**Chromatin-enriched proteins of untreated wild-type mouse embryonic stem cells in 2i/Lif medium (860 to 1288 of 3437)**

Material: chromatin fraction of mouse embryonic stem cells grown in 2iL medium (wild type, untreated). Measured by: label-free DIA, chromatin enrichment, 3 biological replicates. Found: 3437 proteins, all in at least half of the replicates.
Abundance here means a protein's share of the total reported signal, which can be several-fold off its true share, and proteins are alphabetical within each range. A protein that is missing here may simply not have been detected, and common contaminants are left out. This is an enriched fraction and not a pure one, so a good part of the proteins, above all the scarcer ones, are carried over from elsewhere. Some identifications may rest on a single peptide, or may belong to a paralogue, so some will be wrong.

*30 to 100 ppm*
Gene name	Name	Annotated in
2700062C07Rik	RIKEN cDNA 2700062C07 gene	
Aars1	Alanine--tRNA ligase, cytoplasmic	cytoplasm and nucleus
Acad11	Acyl-CoA dehydrogenase family member 11	peroxisome and mitochondrion
Acd	Adrenocortical dysplasia protein	nucleus and chromosome
Actbl2	Beta-actin-like protein 2	cytoplasm and cytoskeleton
Actr8	Actin-related protein 8	nucleus and chromosome
Adnp2	Activity-dependent neuroprotector homeobox protein 2	nucleus
Ahdc1	Transcription factor Gibbin	nucleus and chromosome
Ajuba	LIM domain-containing protein ajuba	cytoplasm and cytoskeleton
Akap8	A-kinase anchor protein 8	nucleus and nucleolus
Ambra1	Activating molecule in BECN1-regulated autophagy protein 1	endoplasmic reticulum and cytoplasm
Ank2	Ankyrin-2	cytoplasm and cytoskeleton
Anln	Anillin	nucleus and cytoplasm
Anp32a	Acidic leucine-rich nuclear phosphoprotein 32 family member A	nucleus and cytoplasm
Anxa2	Annexin A2	secreted and extracellular space
Api5	Apoptosis inhibitor 5	nucleus and cytoplasm
Arhgap32	Rho GTPase-activating protein 32	postsynaptic density and cell projection
Arid2	AT-rich interactive domain-containing protein 2	nucleus
Arpc1b	Actin-related protein 2/3 complex subunit 1B	cytoplasm and cytoskeleton
Ass1	Argininosuccinate synthase	cytoplasm and cytosol
Atp2a2	Sarcoplasmic/endoplasmic reticulum calcium ATPase 2	endoplasmic reticulum and sarcoplasmic reticulum membrane
Aurkc	Aurora kinase C	nucleus and chromosome
Bacc1	BPTF-associated chromatin complex component 1	nucleus
Banp	Protein BANP	nucleus and cytoplasm
Bap1	Ubiquitin carboxyl-terminal hydrolase BAP1	cytoplasm and nucleus
Bard1	BRCA1-associated RING domain protein 1	nucleus and cytoplasm
Bclaf3	BCLAF1 and THRAP3 family member 3	mitochondrion
Bcorl1	BCL-6 corepressor-like protein 1	nucleus
Bend3	BEN domain-containing protein 3	nucleus and nucleolus
Brca1	Breast cancer type 1 susceptibility protein homolog	nucleus and chromosome
Brca2	Breast cancer type 2 susceptibility protein homolog	nucleus and cytoplasm
Brd7	Bromodomain-containing protein 7	nucleus and chromosome
Brpf1	Peregrin	nucleus and chromosome
Brpf3	Bromodomain and PHD finger-containing protein 3	nucleus
Brwd3	Bromodomain and WD repeat-containing protein 3	
Btaf1	B-TFIID TATA-box binding protein associated factor 1	
Btrc	F-box/WD repeat-containing protein 1A	cytoplasm and nucleus
Bud13	BUD13 homolog	nucleus
Cactin	Splicing factor Cactin	nucleus and cytoplasm
Cbx7	Chromobox protein homolog 7	nucleus and chromosome
Ccar2	Cell cycle and apoptosis regulator protein 2	nucleus and cytoplasm
Ccdc124	Coiled-coil domain-containing protein 124	cytoplasm and cytoskeleton
Ccdc59	Thyroid transcription factor 1-associated protein 26	nucleus
Ccdc9	Coiled-coil domain-containing protein 9	
Cct2	T-complex protein 1 subunit beta	cytoplasm
Cct3	T-complex protein 1 subunit gamma	cytoplasm
Cdc16	Cell division cycle protein 16 homolog	
Cdc23	Cell division cycle protein 23 homolog	
Cdc45	Cell division control protein 45 homolog	nucleus
Cdh1	Cadherin-1	cell junction and adherens junction
Cdk11b	Cyclin-dependent kinase 11B	
Cdk12	Cyclin-dependent kinase 12	nucleus
Cdk5rap2	CDK5 regulatory subunit-associated protein 2	cytoplasm and cytoskeleton
Cdkn2aip	CDKN2A-interacting protein	nucleus and nucleoplasm
Cecr2	Chromatin remodeling regulator CECR2	nucleus
Cenpn	Centromere protein N	nucleus and chromosome
Cenpo	Centromere protein O	nucleus and chromosome
Cenpq	Centromere protein Q	nucleus and chromosome
Cenpt	Centromere protein T	nucleus and chromosome
Cep131	Centrosomal protein of 131 kDa	cytoplasm and cytoskeleton
Cep170	Centrosomal protein 170	
Cep55	Centrosomal protein of 55 kDa	cytoplasm and cytoskeleton
Cfap20	Cilia- and flagella-associated protein 20	nucleus and cytoplasm
Cfdp1	Craniofacial development protein 1	chromosome and centromere
Cftr	Cystic fibrosis transmembrane conductance regulator	apical cell membrane and early endosome membrane
Cgas	Cyclic GMP-AMP synthase	nucleus and chromosome
Chaf1a	Chromatin assembly factor 1 subunit A	nucleus
Chd2	Chromodomain-helicase-DNA-binding protein 2	nucleus
Chlsn	Cholesin	
Chmp2b	Charged multivesicular body protein 2b	cytoplasm and cytosol
Clk1	Dual specificity protein kinase CLK1	nucleus
Clk3	Dual specificity protein kinase CLK3	nucleus and cytoplasm
Clspn	Claspin	nucleus
Cltc	Clathrin heavy chain 1	cytoplasmic vesicle membrane and membrane
Cmas	N-acylneuraminate cytidylyltransferase	nucleus
Cmss1	Protein CMSS1	
Copa	Coatomer subunit alpha	cytoplasm and Golgi
Cpsf4	Cleavage and polyadenylation specificity factor subunit 4	nucleus
Cpsf7	Cleavage and polyadenylation specificity factor subunit 7	nucleus and cytoplasm
Csde1	Cold shock domain-containing protein E1	cytoplasm and stress granule
Csnk1d	Casein kinase I isoform delta	cytoplasm and nucleus
Csnk2a1	Casein kinase II subunit alpha	nucleus
Cstf1	Cleavage stimulation factor subunit 1	nucleus
Cstf3	Cleavage stimulation factor subunit 3	nucleus
Ctnnb1	Catenin beta-1	cytoplasm and nucleus
Ctnnbl1	Beta-catenin-like protein 1	nucleus
Ctr9	RNA polymerase-associated protein CTR9 homolog	nucleus
Cttn	Src substrate cortactin	cytoplasm and cytoskeleton
Cul2	Cullin-2	nucleus
Cwc15	Spliceosome-associated protein CWC15 homolog	nucleus
Cwf19l2	CWF19-like protein 2	
Ddost	Dolichyl-diphosphooligosaccharide--protein glycosyltransferase 48 kDa subunit	endoplasmic reticulum
Ddx19a	ATP-dependent RNA helicase DDX19A	cytoplasm and nucleus
Ddx20	Probable ATP-dependent RNA helicase DDX20	cytoplasm and nucleus
Ddx39a	ATP-dependent RNA helicase DDX39A	nucleus and cytoplasm
Ddx42	ATP-dependent RNA helicase DDX42	cytoplasm and nucleus
Ddx6	Probable ATP-dependent RNA helicase DDX6	cytoplasm and p-body
Dennd2b	DENN domain-containing protein 2B	cytoplasm and cell cortex
Des	Desmin	cytoplasm and myofibril
Dhrs4	Dehydrogenase/reductase SDR family member 4	peroxisome
Dhrs7b	Dehydrogenase/reductase SDR family member 7B	endoplasmic reticulum
Dhx16	Pre-mRNA-splicing factor ATP-dependent RNA helicase DHX16	
Dhx35	Probable ATP-dependent RNA helicase DHX35	
Dhx38	Pre-mRNA-splicing factor ATP-dependent RNA helicase PRP16	
Dmd	Dystrophin	cell membrane and sarcolemma
Dmrtc1b	DMRT-like family C1b	
Dnaja1	DnaJ homolog subfamily A member 1	membrane and cytoplasm
Dnaja2	DnaJ homolog subfamily A member 2	membrane
Dnaja3	DnaJ homolog subfamily A member 3, mitochondrial	mitochondrion and cytoplasm
Dnmt3b	DNA (cytosine-5)-methyltransferase 3B	nucleus
Drosha	Ribonuclease 3	nucleus and nucleolus
Ect2	Protein ECT2	nucleus and cytoplasm
Edc4	Enhancer of mRNA-decapping protein 4	cytoplasm and p-body
Eef1g	Elongation factor 1-gamma	
Efhd2	EF-hand domain-containing protein D2	membrane raft
Eif2s3y	Eukaryotic translation initiation factor 2 subunit 3, Y-linked	
Eif3c	Eukaryotic translation initiation factor 3 subunit C	cytoplasm
Eif5a	Eukaryotic translation initiation factor 5A-1	cytoplasm and nucleus
Elavl2	ELAV-like protein 2	
Elf3	ETS-related transcription factor Elf-3	cytoplasm and nucleus
Ell	RNA polymerase II elongation factor ELL	nucleus and cajal body
Elob	Elongin-B	nucleus
Elp1	Elongator complex protein 1	cytoplasm and nucleus
Emsy	BRCA2-interacting transcriptional repressor EMSY	nucleus
Eno1	Alpha-enolase	cytoplasm and cell membrane
Ercc3	General transcription and DNA repair factor IIH helicase/translocase subunit XPB	nucleus
Ercc6l	DNA excision repair protein ERCC-6-like	chromosome and centromere
Erh	Enhancer of rudimentary homolog	nucleus
Etfb	Electron transfer flavoprotein subunit beta	mitochondrion
Exosc4	Exosome complex component RRP41	cytoplasm and nucleus
Exosc5	Exosome complex component RRP46	nucleus and nucleolus
Farsb	Phenylalanine--tRNA ligase beta subunit	cytoplasm
Fbll1	RNA 2'-O-methyltransferase FBLL1	nucleus and nucleolus
Fip1l1	Pre-mRNA 3'-end-processing factor FIP1	nucleus
Fkbp3	Peptidyl-prolyl cis-trans isomerase FKBP3	nucleus
Fn1	Fibronectin	secreted and extracellular space
Fnbp4	Formin-binding protein 4	
Foxp4	Forkhead box protein P4	nucleus
G3bp1	Ras GTPase-activating protein-binding protein 1	cytoplasm and cytosol
Gabpa	GA-binding protein alpha chain	nucleus
Gdi2	Rab GDP dissociation inhibitor beta	cytoplasm and membrane
Gemin4	Gem (Nuclear organelle) associated protein 4	
Gle1	mRNA export factor GLE1	nucleus and cytoplasm
Glud1	Glutamate dehydrogenase 1, mitochondrial	mitochondrion and endoplasmic reticulum
Gnai2	Guanine nucleotide-binding protein G(i) subunit alpha-2	cytoplasm and cytoskeleton
Gnl3l	Guanine nucleotide-binding protein-like 3-like protein	nucleus and nucleolus
Gpatch8	G patch domain-containing protein 8	
Gtf2ird1	General transcription factor II-I repeat domain-containing protein 1	nucleus
Gtf3c1	General transcription factor 3C polypeptide 1	nucleus
Gtf3c2	General transcription factor 3C polypeptide 2	nucleus
Gtf3c4	General transcription factor 3C polypeptide 4	nucleus
Gtf3c5	General transcription factor 3C polypeptide 5	nucleus
Gtse1	G2 and S phase-expressed protein 1	cytoplasm and cytoskeleton
H2ac20/Hist2h2aa1	Histone H2A type 2-C	nucleus and chromosome
Hadha	Trifunctional enzyme subunit alpha, mitochondrial	mitochondrion
Hat1	Histone acetyltransferase type B catalytic subunit	nucleus and mitochondrion
Hdgf	Hepatoma-derived growth factor	nucleus and cytoplasm
Hltf	Helicase-like transcription factor	cytoplasm and nucleus
Hmg20a	High mobility group protein 20A	nucleus
Hmgxb4	High mobility group protein 2-like 1	
Hnrnph3	Heterogeneous nuclear ribonucleoprotein H3	
Hnrnpll	Heterogeneous nuclear ribonucleoprotein L-like	
Hnrnpul1	Heterogeneous nuclear ribonucleoprotein U-like protein 1	nucleus
Hspd1	60 kDa heat shock protein, mitochondrial	mitochondrion
Hspe1	10 kDa heat shock protein, mitochondrial	mitochondrion
Hspg2	Basement membrane-specific heparan sulfate proteoglycan core protein	secreted and extracellular space
Hsph1	Heat shock protein 105 kDa	cytoplasm and nucleus
Idh2	Isocitrate dehydrogenase [NADP], mitochondrial	mitochondrion
Igf2bp3	Insulin-like growth factor 2 mRNA-binding protein 3	nucleus and cytoplasm
Immt	MICOS complex subunit Mic60	mitochondrion
Ina	Alpha-internexin	
Ing4	Inhibitor of growth protein 4	nucleus
Ino80	Chromatin-remodeling ATPase INO80	cytoplasm and nucleus
Ints11	Integrator complex subunit 11	nucleus and cytoplasm
IntS13	Integrator complex subunit 13	nucleus and cytoplasm
Ints3	Integrator complex subunit 3	nucleus and cytoplasm
Ipo5	Importin-5	cytoplasm and nucleus
Ipo7	Importin-7	cytoplasm and nucleus
Isg20l2	Interferon-stimulated 20 kDa exonuclease-like 2	nucleus and nucleolus
Jup	Junction plakoglobin	cell junction and adherens junction
Kansl2	KAT8 regulatory NSL complex subunit 2	nucleus and mitochondrion
Kat2b	Histone acetyltransferase KAT2B	nucleus and cytoplasm
Kcng1	Voltage-gated potassium channel regulatory subunit KCNG1	cell membrane
Khdrbs3	KH domain-containing, RNA-binding, signal transduction-associated protein 3	nucleus
Khsrp	Far upstream element-binding protein 2	nucleus and cytoplasm
Kif23	Kinesin-like protein KIF23	nucleus and cytoplasm
Kif4	Chromosome-associated kinesin KIF4	nucleus and chromosome
Klf2	Krueppel-like factor 2	nucleus
Klf5	Krueppel-like factor 5	nucleus
Klhl13	Kelch-like protein 13	
Kmt2a	Histone-lysine N-methyltransferase 2A	nucleus
Kmt5a	N-lysine methyltransferase KMT5A	nucleus and chromosome
Kpna1	Importin subunit alpha-5	cytoplasm and nucleus
L3mbtl3	Lethal(3)malignant brain tumor-like protein 3	nucleus
Ldha	L-lactate dehydrogenase A chain	cytoplasm
Lemd2	LEM domain-containing protein 2	nucleus and cytoplasm
Lonp1	Lon protease homolog, mitochondrial	mitochondrion
Lsm14a	Protein LSM14 homolog A	cytoplasm and p-body
Lsm3	U6 snRNA-associated Sm-like protein LSm3	nucleus
Lsm4	U6 snRNA-associated Sm-like protein LSm4	nucleus
Lsm8	U6 snRNA-associated Sm-like protein LSm8	nucleus
Luc7l	Putative RNA-binding protein Luc7-like 1	
Macf1	Microtubule-actin cross-linking factor 1, isoforms 1/2/3/4	cytoplasm and cytoskeleton
Mafg	Transcription factor MafG	nucleus
Mat2a	S-adenosylmethionine synthase isoform type-2	
Mbd3	Methyl-CpG-binding domain protein 3	nucleus and chromosome
Mcam	Melanoma cell adhesion molecule	
Mcm10	Protein MCM10 homolog	nucleus
Mdfic	MyoD family inhibitor domain-containing protein	cytoplasm and secreted
Mettl16	RNA N(6)-adenosine-methyltransferase METTL16	nucleus and cytoplasm
Mkrn2	E3 ubiquitin-protein ligase makorin-2	cytoplasm and nucleus
Mmtag2	Multiple myeloma tumor-associated protein 2 homolog	
Morf4l2	Mortality factor 4-like protein 2	nucleus
Mpg	DNA-3-methyladenine glycosylase	cytoplasm and mitochondrion
Mprip	Myosin phosphatase Rho-interacting protein	cytoplasm and cytoskeleton
Msn	Moesin	cell membrane and cytoplasm
Mtdh	Protein LYRIC	endoplasmic reticulum and nucleus
Mtnap1	Mitochondrial nucleoid-associated protein 1	mitochondrion
Mtx1	Metaxin-1	
Myo10	Unconventional myosin-X	cytoplasm and cytosol
Myo18a	Unconventional myosin-XVIIIa	Golgi and cytoplasm
Myo6	Unconventional myosin-VI	Golgi and nucleus
Nampt	Nicotinamide phosphoribosyltransferase	nucleus and cytoplasm
Nars1	Asparagine--tRNA ligase, cytoplasmic	cytoplasm
Nbn	Nibrin	nucleus and chromosome
Ncbp3	Nuclear cap-binding protein subunit 3	nucleus and cytoplasm
Ndrg4	N-myc downstream regulated gene 4	
Ndufa4	Cytochrome c oxidase subunit NDUFA4	mitochondrion
Ndufv1	NADH dehydrogenase [ubiquinone] flavoprotein 1, mitochondrial	mitochondrion
Nedd8	Ubiquitin-like protein NEDD8	nucleus
Nefh	Neurofilament heavy polypeptide	cytoplasm and cytoskeleton
Nhp2	H/ACA ribonucleoprotein complex subunit 2	nucleus and nucleolus
Niban1	Niban apoptosis regulator 1	
Nkap	NF-kappa-B-activating protein	nucleus
Nlrp4f	NACHT, LRR and PYD domains-containing protein 4F	cytoplasm
Nme1	Nucleoside diphosphate kinase A	cytoplasm and nucleus
Nop16	Nucleolar protein 16	nucleus and nucleolus
Nosip	Nitric oxide synthase-interacting protein	cytoplasm and nucleus
Nsd2	Histone-lysine N-methyltransferase NSD2	nucleus and chromosome
Nsd3	Histone-lysine N-methyltransferase NSD3	nucleus and chromosome
Nsf	Vesicle-fusing ATPase	cytoplasm
Nsmce2	E3 SUMO-protein ligase NSE2	nucleus and chromosome
Nsmce3	Non-structural maintenance of chromosomes element 3 homolog	cytoplasm and nucleus
Nsmce4a	Non-structural maintenance of chromosomes element 4	
Nsun5	28S rRNA (cytosine-C(5))-methyltransferase	nucleus and nucleolus
Nthl1	Endonuclease III-like protein 1	nucleus and mitochondrion
Nup54	Nuclear pore complex protein Nup54	nucleus and nuclear pore complex
Nup58	Nucleoporin p58/p45	nucleus and nuclear pore complex
Nup62	Nuclear pore glycoprotein p62	nucleus and nuclear pore complex
Oip5	Protein Mis18-beta	nucleus and chromosome
P4hb	Protein disulfide-isomerase	endoplasmic reticulum and melanosome
Paf1	RNA polymerase II-associated factor 1 homolog	nucleus
Pcnp	PEST proteolytic signal-containing nuclear protein	nucleus
Pcnt	Pericentrin	cytoplasm and cytoskeleton
Pdcd7	Programmed cell death protein 7	nucleus
Pdha1	Pyruvate dehydrogenase E1 component subunit alpha, somatic form, mitochondrial	mitochondrion
Pds5a	Sister chromatid cohesion protein PDS5 homolog A	nucleus
Pfn1	Profilin-1	cytoplasm and cytoskeleton
Pgam5	Serine/threonine-protein phosphatase PGAM5, mitochondrial	mitochondrion
Phc1	Polyhomeotic-like protein 1	nucleus
Phf20	PHD finger protein 20	nucleus
Phf3	PHD finger protein 3	
Phf8	Histone lysine demethylase PHF8	nucleus and nucleolus
Phgdh	D-3-phosphoglycerate dehydrogenase	
Pls3	Plastin-3	cytoplasm
Pno1	RNA-binding protein PNO1	nucleus and nucleolus
Pold1	DNA polymerase delta catalytic subunit	nucleus
Polr1d	DNA-directed RNA polymerases I and III subunit RPAC2	nucleus and nucleolus
Polr1e	DNA-directed RNA polymerase I subunit RPA49	nucleus and nucleolus
Polr2c	DNA-directed RNA polymerase II subunit RPB3	nucleus
Polr2e	DNA-directed RNA polymerases I, II, and III subunit RPABC1	nucleus and nucleolus
Polr2g	DNA-directed RNA polymerase II subunit RPB7	nucleus
Polr2l	DNA-directed RNA polymerases I, II, and III subunit RPABC5	nucleus and nucleolus
Polr3a	DNA-directed RNA polymerase subunit	
Pop4	Ribonuclease P protein subunit p29	nucleus and nucleolus
Pot1	Protection of telomeres protein 1	nucleus and chromosome
Ppm1d	Protein phosphatase 1D	nucleus and cytoplasm
Ppp1r9b	Neurabin-2	cytoplasm and cytoskeleton
Ppp2r1a	Serine/threonine-protein phosphatase 2A 65 kDa regulatory subunit A alpha isoform	cytoplasm and nucleus
Prc1	Protein regulator of cytokinesis 1	nucleus and cytoplasm
Prdx2	Peroxiredoxin-2	cytoplasm
Prdx6	Peroxiredoxin-6	cytoplasm and lysosome
Prkdc	DNA-dependent protein kinase catalytic subunit	nucleus and nucleolus
Prmt1	Protein arginine N-methyltransferase 1	nucleus and nucleoplasm
Prmt5	Protein arginine N-methyltransferase 5	cytoplasm and nucleus
Prp4k	Serine/threonine-protein kinase PRP4 homolog	nucleus and chromosome
Prpf4	U4/U6 small nuclear ribonucleoprotein Prp4	nucleus
Prrc2c	Protein PRRC2C	cytoplasm and stress granule
Psmc3	26S proteasome regulatory subunit 6A	cytoplasm and nucleus
Psmd3	26S proteasome non-ATPase regulatory subunit 3	
Pspc1	Paraspeckle component 1	nucleus and nucleolus
Pum1	Pumilio homolog 1	cytoplasm and p-body
Pura	Transcriptional activator protein Pur-alpha	nucleus
Qrich1	Transcriptional regulator QRICH1	nucleus and cytoplasm
Rab1a	Ras-related protein Rab-1A	Golgi and endoplasmic reticulum
Rab1b	Ras-related protein Rab-1B	cytoplasm and membrane
Rab7a	Ras-related protein Rab-7a	cytoplasmic vesicle and phagosome membrane
Rad50	DNA repair protein RAD50	nucleus and chromosome
Rbbp6	E3 ubiquitin-protein ligase RBBP6	nucleus and nucleolus
Rbm26	RNA-binding protein 26	
Rbm45	RNA-binding protein 45	cytoplasm and nucleus
Rbmx2	RNA-binding motif protein, X-linked 2	nucleus
Rbx1	E3 ubiquitin-protein ligase RBX1	cytoplasm and nucleus
Rfx1	MHC class II regulatory factor RFX1	nucleus
Rfx2	DNA-binding protein RFX2	nucleus and cytoplasm
Rnpc3	RNA-binding region-containing protein 3	nucleus
Rpa3	Replication protein A 14 kDa subunit	nucleus
Rpl34	Large ribosomal subunit protein eL34	cytoplasm and cytosol
Rpp30	Ribonuclease P protein subunit p30	nucleus and nucleolus
Rpp38	Ribonuclease P protein subunit p38	nucleus and nucleolus
Rpp40	Ribonuclease P protein subunit p40	nucleus and nucleolus
Rps12	Small ribosomal subunit protein eS12	nucleus and nucleolus
Rps20	Small ribosomal subunit protein uS10	cytoplasm
Rps7	Small ribosomal subunit protein eS7	cytoplasm and cytoskeleton
RtcA	RNA 3'-terminal phosphate cyclase	nucleus and nucleoplasm
Rtcb	RNA-splicing ligase RtcB homolog	nucleus and cytoplasm
Samd1	Sterile alpha motif domain-containing protein 1	nucleus and chromosome
Sap130	Histone deacetylase complex subunit SAP130	nucleus
Scaf11	SR-related CTD-associated factor 11	
Scaf8	SR-related and CTD-associated factor 8	nucleus
Sec61b	Protein transport protein Sec61 subunit beta	endoplasmic reticulum
Serpinh1	Serpin H1	endoplasmic reticulum
Set	Protein SET	cytoplasm and cytosol
Setx	Probable helicase senataxin	nucleus and nucleoplasm
Sf1	Splicing factor 1	nucleus
Sf3a2	Splicing factor 3A subunit 2	nucleus
Shmt2	Serine hydroxymethyltransferase, mitochondrial	mitochondrion and cytoplasm
Sin3b	Paired amphipathic helix protein Sin3b	nucleus
Sipa1l1	Signal-induced proliferation-associated 1-like protein 1	cytoplasm and cytoskeleton
Sirt6	NAD-dependent protein deacylase sirtuin-6	nucleus and chromosome
Skt	Sickle tail protein	cytoplasm and cytoskeleton
Slc25a1	Tricarboxylate transport protein, mitochondrial	mitochondrion
Slc4a5	Anion exchange protein	
Smarcd2	SWI/SNF-related matrix-associated actin-dependent regulator of chromatin subfamily D member 2	nucleus
Smarce1	SWI/SNF-related matrix-associated actin-dependent regulator of chromatin subfamily E member 1	nucleus
Smc2	Structural maintenance of chromosomes protein 2	nucleus and cytoplasm
Smc4	Structural maintenance of chromosomes protein 4	nucleus and cytoplasm
Smc5	Structural maintenance of chromosomes protein 5	nucleus and chromosome
Smc6	Structural maintenance of chromosomes protein 6	nucleus and chromosome
Snip1	Smad nuclear-interacting protein 1	nucleus
Sox2	Transcription factor SOX-2	nucleus and cytoplasm
Srp68	Signal recognition particle subunit SRP68	cytoplasm and nucleus
Srpk1	SRSF protein kinase 1	cytoplasm and nucleus
Srrm1	Serine/arginine repetitive matrix protein 1	nucleus
Srsf11	Serine and arginine-rich splicing factor 11	
Srsf4	Serine/arginine-rich splicing factor 4	nucleus
Srsf5	Serine/arginine-rich splicing factor 5	nucleus
Stag2	Cohesin subunit SA-2	nucleus and chromosome
Stau1	Double-stranded RNA-binding protein Staufen homolog 1	cytoplasm and rough endoplasmic reticulum
Strbp	Spermatid perinuclear RNA-binding protein	cytoplasm and cytoskeleton
Suds3	Sin3 histone deacetylase corepressor complex component SDS3	nucleus
Sun2	SUN domain-containing protein 2	nucleus and endosome membrane
Syf2	Pre-mRNA-splicing factor SYF2	nucleus
Sympk	Symplekin	cytoplasm and cytoskeleton
Syne4	Nesprin-4	nucleus
Taf1d	TATA box-binding protein-associated factor RNA polymerase I subunit D	nucleus
Taf5	Transcription initiation factor TFIID subunit 5	nucleus
Tbl1x	F-box-like/WD repeat-containing protein TBL1X	nucleus
Tecr	Very-long-chain enoyl-CoA reductase	endoplasmic reticulum
Tefm	Transcription elongation factor, mitochondrial	mitochondrion
Tent4b	Terminal nucleotidyltransferase 4B	nucleus and nucleolus
Terf2	Telomeric repeat-binding factor 2	nucleus and chromosome
Tfip11	Tuftelin-interacting protein 11	cytoplasm and nucleus
Thap1	THAP domain-containing protein 1	nucleus and nucleoplasm
Thoc3	THO complex subunit 3	nucleus
Ticrr	Treslin	nucleus
Timeless	Protein timeless homolog	nucleus and chromosome
Tinf2	TERF1-interacting nuclear factor 2	nucleus and chromosome
Tkt	Transketolase	
Tmem201	Transmembrane protein 201	nucleus
Tmprss11c	Transmembrane protease serine 11C	cell membrane and cell projection
Tnpo1	Transportin-1	cytoplasm and nucleus
Topors	E3 ubiquitin-protein ligase Topors	nucleus and pml body
Tpm2	Tropomyosin beta chain	cytoplasm and cytoskeleton
Trim35	E3 ubiquitin-protein ligase TRIM35	cytoplasm and nucleus
Trim41	E3 ubiquitin-protein ligase TRIM41	cytoplasm and nucleus
Trir	Telomerase RNA component interacting RNase	
Tubb6	Tubulin beta-6 chain	cytoplasm and cytoskeleton
Tubg1	Tubulin gamma-1 chain	cytoplasm and cytoskeleton
Tufm	Elongation factor Tu, mitochondrial	mitochondrion
Ube2i	SUMO-conjugating enzyme UBC9	nucleus and cytoplasm
Ubp1	Upstream-binding protein 1	nucleus
Ung	Uracil DNA glycosylase	
Upf1	Regulator of nonsense transcripts 1	cytoplasm and p-body
Usf1	Upstream stimulatory factor 1	nucleus
Usp39	Ubiquitin carboxyl-terminal hydrolase 39	nucleus
Usp48	Ubiquitin carboxyl-terminal hydrolase 48	cytoplasm and nucleus
Usp7	Ubiquitin carboxyl-terminal hydrolase 7	nucleus and cytoplasm
Vcp	Transitional endoplasmic reticulum ATPase	cytoplasm and cytosol
Vdac3	Non-selective voltage-gated ion channel VDAC3	mitochondrion and membrane
Vps13a	Intermembrane lipid transfer protein VPS13A	mitochondrion and endoplasmic reticulum
Vrk1	Serine/threonine-protein kinase VRK1	nucleus and cytoplasm
Wdr33	pre-mRNA 3' end processing protein WDR33	nucleus
Wdr55	WD repeat-containing protein 55	nucleus and nucleolus
Wdr70	WD repeat-containing protein 70	
Xpc	DNA repair protein complementing XP-C cells homolog	nucleus and chromosome
Yars1	Tyrosine--tRNA ligase, cytoplasmic	cytoplasm and nucleus
Ybx1	Y-box-binding protein 1	cytoplasm and nucleus
Yeats2	YEATS domain-containing protein 2	nucleus
Ythdc1	YTH domain-containing protein 1	nucleus
Ywhag	14-3-3 protein gamma	cytoplasm and cytosol
Ywhaz	14-3-3 protein zeta/delta	cytoplasm and melanosome
Yy1	Transcriptional repressor protein YY1	nucleus and cytoplasm
Zc3h13	Zinc finger CCCH domain-containing protein 13	nucleus and nucleoplasm
Zc3h14	Zinc finger CCCH domain-containing protein 14	nucleus
Zc3h7b	Zinc finger CCCH type containing 7B	
Zcchc10	Zinc finger CCHC domain-containing protein 10	
Zfhx2	Zinc finger homeobox protein 2	nucleus
Zfp1005	Zinc finger protein 1005	
Zfp384	Zinc finger protein 384	
Zfp42	Zinc finger protein 42	nucleus
Zfp600	Zinc finger protein 600	
Zfp936	Zinc finger protein 936	
Zfr	Zinc finger RNA-binding protein	nucleus and cytoplasm
Zic2	Zinc finger protein ZIC 2	nucleus and cytoplasm
Zmym3	Zinc finger MYM-type protein 3	nucleus
Zmynd8	Zinc finger, MYND-type containing 8	
Znf185	Zinc finger protein 185	cytoplasm and cytoskeleton
Znf280d	Zinc finger protein 280D	nucleus
Znf335	Zinc finger protein 335	nucleus
Znf518b	Zinc finger protein 518B	nucleus
Znf532	Zinc finger protein 532	nucleus
Znf593	Zinc finger protein 593	nucleus and nucleolus
Znf652	Zinc finger protein 652	nucleus
Znf655	Zinc finger protein 655	nucleus
Znf687	Zinc finger protein 687	cytoplasm and nucleus
Znf710	Zinc finger protein 710	nucleus
Znf865	Zinc finger protein 865	nucleus
Zswim3	Zinc finger SWIM domain-containing protein 3	